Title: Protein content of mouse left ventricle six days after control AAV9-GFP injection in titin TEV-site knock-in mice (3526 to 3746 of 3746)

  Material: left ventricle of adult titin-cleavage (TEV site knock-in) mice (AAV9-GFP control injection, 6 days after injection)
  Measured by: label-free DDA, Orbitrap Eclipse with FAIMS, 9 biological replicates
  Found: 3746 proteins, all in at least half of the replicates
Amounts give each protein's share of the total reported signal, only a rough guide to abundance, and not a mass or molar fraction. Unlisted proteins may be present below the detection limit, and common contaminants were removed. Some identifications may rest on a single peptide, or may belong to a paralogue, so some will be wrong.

Ighv4-1: 0.32 ppm, found in 5 of 9; Tut7: 0.32 ppm, found in 5 of 9; Itgb4: 0.32 ppm, found in 8 of 9; Magi3: 0.32 ppm, found in 6 of 9; Ssh3: 0.32 ppm, found in 6 of 9; Slc16a2: 0.32 ppm, found in 5 of 9; Fbxw11: 0.32 ppm, found in 8 of 9; Hemk1: 0.31 ppm, found in 8 of 9; Igkv9-124: 0.31 ppm, found in 7 of 9; Dnajc1: 0.31 ppm, found in 7 of 9; Trim35: 0.31 ppm, found in 6 of 9; Th: 0.31 ppm, found in 6 of 9; Tomm40l: 0.31 ppm, found in 6 of 9; Fkbp7: 0.31 ppm, found in 5 of 9; Spin2c: 0.31 ppm, found in 7 of 9; Ggcx: 0.31 ppm, found in 8 of 9; Gtf2f2: 0.3 ppm, found in 6 of 9; Kank4: 0.3 ppm, found in 8 of 9; Smap1: 0.3 ppm, found in 5 of 9; Rnf14: 0.3 ppm, found in 7 of 9; Me2: 0.3 ppm, found in 7 of 9; Polr2a: 0.3 ppm, found in 7 of 9.
Pik3ca: 0.29 ppm, found in 6 of 9; Fyttd1: 0.29 ppm, found in 5 of 9; Ergic2: 0.29 ppm, found in 7 of 9; Olfr71: 0.29 ppm, found in 5 of 9; Slc38a3: 0.29 ppm; Map4k2: 0.29 ppm; Tor1aip2: 0.29 ppm, found in 6 of 9; Morf4l2: 0.29 ppm, found in 8 of 9; Helb: 0.29 ppm, found in 8 of 9; Fibp: 0.29 ppm, found in 5 of 9; Skic3: 0.29 ppm, found in 8 of 9; Aldh16a1: 0.29 ppm, found in 5 of 9; Tnrc18: 0.28 ppm, found in 5 of 9; Eral1: 0.28 ppm; 2410002F23Rik: 0.28 ppm, found in 7 of 9; Ncdn: 0.28 ppm, found in 5 of 9; Nmrk1: 0.28 ppm, found in 7 of 9; Vps8: 0.28 ppm; Pih1d1: 0.28 ppm, found in 5 of 9; Phf1: 0.28 ppm, found in 8 of 9; Mrpl43: 0.28 ppm, found in 8 of 9; C9orf72: 0.28 ppm, found in 7 of 9.
Tradd: 0.28 ppm, found in 8 of 9; Adcy9: 0.28 ppm, found in 8 of 9; Ptov1: 0.27 ppm, found in 6 of 9; Ddx21: 0.27 ppm, found in 6 of 9; Selenoi: 0.27 ppm, found in 6 of 9; Exosc10: 0.27 ppm, found in 6 of 9; Armh3: 0.27 ppm, found in 8 of 9; Iqsec1: 0.27 ppm, found in 5 of 9; Pik3c3: 0.27 ppm, found in 7 of 9; Csrp2: 0.27 ppm, found in 8 of 9; Srsf4: 0.27 ppm, found in 7 of 9; Naglu: 0.27 ppm; Fggy: 0.26 ppm; Irf2bp1: 0.26 ppm, found in 8 of 9; Ccdc80: 0.26 ppm, found in 7 of 9; Herc1: 0.26 ppm; Hacl1: 0.26 ppm; Pik3c2a: 0.26 ppm, found in 8 of 9; Exoc6: 0.26 ppm, found in 8 of 9; Plcb1: 0.26 ppm, found in 8 of 9; Fam234b: 0.26 ppm, found in 8 of 9; Stau1: 0.25 ppm, found in 5 of 9.
Dido1: 0.25 ppm; C8a: 0.25 ppm, found in 5 of 9; Zfr: 0.25 ppm, found in 7 of 9; Slc35d1: 0.25 ppm, found in 5 of 9; Tdrkh: 0.25 ppm, found in 7 of 9; Pcdh1: 0.25 ppm, found in 5 of 9; Pigu: 0.25 ppm, found in 7 of 9; Mup3: 0.25 ppm, found in 5 of 9; Smarcad1: 0.25 ppm; Slc35e1: 0.24 ppm, found in 5 of 9; Spast: 0.24 ppm, found in 6 of 9; Appl2: 0.24 ppm, found in 6 of 9; Cisd3: 0.24 ppm, found in 8 of 9; Lclat1: 0.24 ppm, found in 5 of 9; Crk: 0.24 ppm, found in 6 of 9; Dip2b: 0.24 ppm, found in 5 of 9; Tcof1: 0.24 ppm, found in 8 of 9; Tep1: 0.23 ppm, found in 7 of 9; Prps2: 0.23 ppm, found in 6 of 9; Pter: 0.23 ppm, found in 5 of 9; Wdr59: 0.23 ppm, found in 5 of 9; Vamp7: 0.23 ppm, found in 5 of 9.
Dusp23: 0.23 ppm, found in 5 of 9; Myh3: 0.23 ppm, found in 8 of 9; Stx18: 0.23 ppm, found in 5 of 9; Gpsm3: 0.23 ppm, found in 8 of 9; Ferry3: 0.22 ppm, found in 5 of 9; Itch: 0.22 ppm, found in 7 of 9; Sdf2: 0.22 ppm, found in 6 of 9; Micu1: 0.22 ppm; Paox: 0.22 ppm, found in 8 of 9; Chd1: 0.22 ppm; Tsc2: 0.22 ppm, found in 8 of 9; Dapk3: 0.22 ppm, found in 7 of 9; Rapgef2: 0.22 ppm, found in 5 of 9; Glb1: 0.21 ppm; Saal1: 0.21 ppm; Filip1l: 0.21 ppm, found in 5 of 9; Fchsd2: 0.21 ppm, found in 6 of 9; Nup37: 0.21 ppm, found in 5 of 9; Mat2a: 0.21 ppm, found in 5 of 9; Efna5: 0.21 ppm, found in 5 of 9; Myo10: 0.21 ppm, found in 7 of 9; Tmem260: 0.2 ppm, found in 7 of 9.
Tsc1: 0.2 ppm, found in 5 of 9; Trmt5: 0.2 ppm; Ppdpf: 0.2 ppm; Dync2h1: 0.2 ppm, found in 5 of 9; Pak4: 0.2 ppm, found in 7 of 9; Bcar1: 0.2 ppm, found in 5 of 9; Uncharacterized protein C2orf81 homolog (Q9DAQ4): 0.2 ppm, found in 6 of 9; Wnk4: 0.2 ppm, found in 7 of 9; Tbl3: 0.2 ppm, found in 5 of 9; Uaca: 0.2 ppm, found in 8 of 9; Foxk1: 0.2 ppm, found in 5 of 9; Ighv1-71: 0.2 ppm, found in 5 of 9; Ifi30: 0.19 ppm, found in 7 of 9; Rap2b: 0.19 ppm, found in 5 of 9; Irgm2: 0.19 ppm, found in 8 of 9; Nudt18: 0.19 ppm, found in 5 of 9; Ccdc144b: 0.19 ppm; Pde2a: 0.19 ppm, found in 5 of 9; Stag2: 0.19 ppm, found in 8 of 9; Fam185a: 0.19 ppm, found in 6 of 9; Igkv5-48: 0.19 ppm, found in 7 of 9; Nedd1: 0.19 ppm.
Ubl7: 0.18 ppm, found in 5 of 9; Col4a5: 0.18 ppm, found in 5 of 9; Tbc1d22a: 0.18 ppm, found in 8 of 9; Abcc4: 0.18 ppm, found in 6 of 9; Nrp2: 0.18 ppm, found in 5 of 9; Cyb5a: 0.18 ppm, found in 8 of 9; Pde5a: 0.18 ppm, found in 6 of 9; Aatf: 0.18 ppm, found in 6 of 9; Gca: 0.17 ppm, found in 8 of 9; Grk5: 0.17 ppm; Ttyh3: 0.17 ppm, found in 5 of 9; Ice2: 0.17 ppm, found in 6 of 9; Timm10: 0.17 ppm, found in 6 of 9; Zmym3: 0.16 ppm, found in 7 of 9; Nhlrc3: 0.16 ppm; Alg10b: 0.16 ppm, found in 6 of 9; Ago1: 0.16 ppm, found in 6 of 9; Maea: 0.16 ppm, found in 8 of 9; Ralgapa1: 0.15 ppm, found in 6 of 9; Wdr11: 0.15 ppm, found in 8 of 9; Rbm24: 0.15 ppm, found in 6 of 9; Slx9: 0.15 ppm, found in 6 of 9.
Trappc12: 0.15 ppm, found in 7 of 9; Cpsf2: 0.15 ppm, found in 7 of 9; Src: 0.15 ppm, found in 5 of 9; Wdr3: 0.15 ppm, found in 5 of 9; Mcm3ap: 0.15 ppm, found in 6 of 9; Nr2f1: 0.15 ppm; Hcn4: 0.14 ppm, found in 5 of 9; Med24: 0.14 ppm; Nbeal2: 0.14 ppm, found in 5 of 9; Pcnx1: 0.14 ppm; Akap6: 0.14 ppm, found in 5 of 9; Mospd1: 0.13 ppm, found in 6 of 9; Fam151b: 0.13 ppm, found in 6 of 9; Mif4gd: 0.13 ppm, found in 6 of 9; Pde12: 0.13 ppm, found in 5 of 9; Dnah8: 0.13 ppm, found in 8 of 9; Git2: 0.13 ppm, found in 8 of 9; Fndc3b: 0.12 ppm, found in 6 of 9; Csf1: 0.12 ppm, found in 8 of 9; Sub1: 0.12 ppm, found in 5 of 9; Hspa14: 0.12 ppm, found in 6 of 9; Sirpa: 0.12 ppm, found in 6 of 9.
Folr2: 0.12 ppm, found in 6 of 9; Rubcn: 0.12 ppm, found in 6 of 9; Med23: 0.12 ppm, found in 6 of 9; Phpt1: 0.11 ppm, found in 7 of 9; Kif3a: 0.11 ppm, found in 5 of 9; Vps51: 0.11 ppm, found in 5 of 9; Ston1: 0.11 ppm, found in 7 of 9; Alg11: 0.11 ppm, found in 7 of 9; Dipk2a: 0.1 ppm, found in 5 of 9; Pde1c: 0.1 ppm, found in 5 of 9; Serpine1: 0.1 ppm, found in 8 of 9; Cpne8: 0.1 ppm, found in 6 of 9; Stk11ip: 0.099 ppm, found in 6 of 9; Cd14: 0.099 ppm, found in 6 of 9; 4932438A13Rik: 0.096 ppm, found in 7 of 9; Zdhhc7: 0.096 ppm, found in 7 of 9; Man1c1: 0.092 ppm, found in 5 of 9; Vps41: 0.092 ppm; Sptlc2: 0.089 ppm, found in 5 of 9; Prr14l: 0.086 ppm, found in 6 of 9; Kti12: 0.084 ppm, found in 6 of 9; Ccdc73: 0.082 ppm.
Lix1l: 0.08 ppm, found in 6 of 9; Smim11: 0.077 ppm, found in 5 of 9; Rps27l: 0.076 ppm, found in 5 of 9; Wdr64: 0.076 ppm; Gm11437: 0.074 ppm, found in 5 of 9; Slc4a2: 0.069 ppm, found in 5 of 9; Gosr1: 0.068 ppm, found in 5 of 9; Ogfod2: 0.067 ppm, found in 5 of 9; Atg4c: 0.065 ppm, found in 5 of 9; Zfc3h1: 0.064 ppm, found in 5 of 9; C1qb: 0.061 ppm, found in 5 of 9; Atr: 0.06 ppm, found in 7 of 9; Angptl3: 0.058 ppm; Lgi3: 0.057 ppm, found in 7 of 9; Polrmt: 0.055 ppm, found in 7 of 9; Cux1: 0.054 ppm, found in 5 of 9; Igsf3: 0.052 ppm, found in 5 of 9; Kif3b: 0.05 ppm, found in 6 of 9; Gpatch8: 0.049 ppm, found in 5 of 9; Smco1: 0.041 ppm, found in 6 of 9; Champ1: 0.037 ppm, found in 5 of 9; Pstpip1: 0.029 ppm, found in 5 of 9.
Riok3: 0.022 ppm, found in 5 of 9.